PAT24, Protein S-acyltransferase 24 in Arabidopsis thaliana

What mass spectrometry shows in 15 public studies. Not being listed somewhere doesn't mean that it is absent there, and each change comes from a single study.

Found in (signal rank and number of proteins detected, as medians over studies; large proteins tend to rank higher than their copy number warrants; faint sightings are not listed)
• leaf epidermis (Arabidopsis thaliana with Fusarium graminearum) | rank 2100 of 3600 (1 study)
• leaf epidermis | rank 2200 of 3700 (1 study)
• seedling | rank 3000 of 5100 (2 studies, 2500 to 3600)
• seed | rank 4000 of 7800 (1 study)
• root | rank 4300 of 7100 (4 studies, 3400 to 4400)
• whole plant | rank 6300 of 10000 (1 study)

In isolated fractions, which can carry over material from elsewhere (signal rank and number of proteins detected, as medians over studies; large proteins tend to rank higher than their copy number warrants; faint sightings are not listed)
• seed, monosomes | rank 540 of 6300 (1 study)
• cultured cells, clathrin-coated vesicles | rank 590 of 3400 (1 study)
• root, plasma membrane | rank 960 of 4800 (1 study)
• seed, polysomes | rank 1200 of 5300 (1 study)

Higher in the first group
• leaves of 28-day-old Arabidopsis thaliana plants | pNHP1 line vs wild type | 2.4× (n=3)
• leaves of 28-day-old Arabidopsis thaliana plants | pNHP2 line vs wild type | 2.8× (n=3)

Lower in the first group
• seeds of Arabidopsis thaliana accession Cvi-0 | imbibed (48 h) vs after-ripened seeds, monosomal fraction | 3× (n=3)
• Arabidopsis thaliana Col-0 plants | carbon starvation vs control with carbon | 1.8× (n=4)
• Arabidopsis thaliana plants | carbon starvation vs control with carbon, in atg5 knockout | 1.8× (n=4)
• Arabidopsis thaliana plants | carbon starvation vs control with carbon, in atg8 nine-gene mutant | 2× (n=4)

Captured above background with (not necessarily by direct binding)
• streptavidin pull-downs from roots of Arabidopsis thaliana seedlings fed biotin | CASP1-TurboID vs cytosolic TurboID | quantified only in CASP1-TurboID (n=3)
• streptavidin pull-downs from roots of Arabidopsis thaliana seedlings fed biotin | CASP1-TurboID vs plasma membrane TurboID (SYP122) | quantified only in CASP1-TurboID (n=3)

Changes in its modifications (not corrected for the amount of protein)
• K24 ubiquitination (K-ε-GG) (Q52T38): 10-day-old Arabidopsis thaliana seedlings | dexamethasone (10 µM, 6 h, VND7 induction) vs mock, in VND7-VP16-GR line | 1.8× lower (n=4)